2-Aminoisobutyric acid

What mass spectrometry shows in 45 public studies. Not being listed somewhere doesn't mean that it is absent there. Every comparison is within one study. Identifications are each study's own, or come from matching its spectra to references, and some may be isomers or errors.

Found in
• blood plasma (Homo sapiens) [6 studies]
• liver (Mus musculus) [6 studies]
• blood serum (Homo sapiens) [3 studies]
• urine (Homo sapiens) [3 studies]
• feces (Homo sapiens) [3 studies]
• blood plasma (Mus musculus) [3 studies]
• heart (Mus musculus) [3 studies]
• kidney (Mus musculus) [2 studies]
• mother bulb (Corydalis yanhusuo) [1 study]
• son bulb (Corydalis yanhusuo) [1 study]
• blood serum (Danio rerio) [1 study]
• saliva (Homo sapiens) [1 study]
• thyroid (Homo sapiens) [1 study]
• amniotic fluid (Homo sapiens) [1 study]
• rectal tumor (Homo sapiens) [1 study]
• cecal contents (Mesocricetus auratus) [1 study]
• urine (Mus musculus) [1 study]
• urine (Mus musculus with Bacteroides thetaiotaomicron with Collinsella aerofaciens with Eubacterium rectale with Parabacteroides distasonis with Edwardsiella tarda) [1 study]
• urine (Mus musculus with Bacteroides thetaiotaomicron with Collinsella aerofaciens with Eubacterium rectale with Parabacteroides distasonis with Edwardsiella tarda with Clostridium sporogenes) [1 study]
• cerebrospinal fluid (Mus musculus) [1 study]
• cerebral cortex (Mus musculus) [1 study]
• brain (Mus musculus) [1 study]
• gastrocnemius muscle (Mus musculus) [1 study]
• lung tumor-derived cell lines (Mus musculus) [1 study]
• splenic Tfh cells (Mus musculus) [1 study]
• leaf (Oryza sativa) [1 study]
• blood plasma (Rattus norvegicus) [1 study]
• heart (Rattus norvegicus) [1 study]
• kidney (Rattus norvegicus) [1 study]
• lung (Rattus norvegicus) [1 study]
• liver (Rattus norvegicus) [1 study]
• brown adipose tissue (Rattus norvegicus) [1 study]
• white adipose tissue (Rattus norvegicus) [1 study]
• tadpole (Xenopus tropicalis) [1 study]
• whole tadpole (Xenopus tropicalis) [1 study]

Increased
• Noxa knockdown vs control lentivirus — human cultured cells stably transduced with lentivirus — 2.6x (n=3)
• colorectal adenoma vs healthy controls — human feces — 2.3x (n=30)
• colorectal cancer vs healthy controls — human feces — 2.3x (n=30)
• antimicrobials vs untreated control — intestine of adult zebrafish — 1.7x (n=8)
• antimicrobials vs untreated control — liver of adult zebrafish — 2.8x (n=8)
• maturity period vs expansion period — son bulbs of field-grown Corydalis yanhusuo — 1.9x (n=3)

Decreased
• PolG D256A mutant vs wild-type PolG tumor-derived cell lines — culture medium conditioned by mouse non-small-cell lung cancer tumor-derived cell lines — 2.6x (n=4)
• LPS (3 mg/kg, 18 h) vs sham control — hearts of young adult (10-week-old) male C57BL/6J mice — 1.5x (n=6)
• human IMPDH2 S160del overexpression vs uninjected — whole stage 41 Xenopus tropicalis tadpoles — 2.2x (n=5)
• human IMPDH2 S160del vs wild-type human IMPDH2 overexpression — whole stage 41 Xenopus tropicalis tadpoles — 2x (n=5)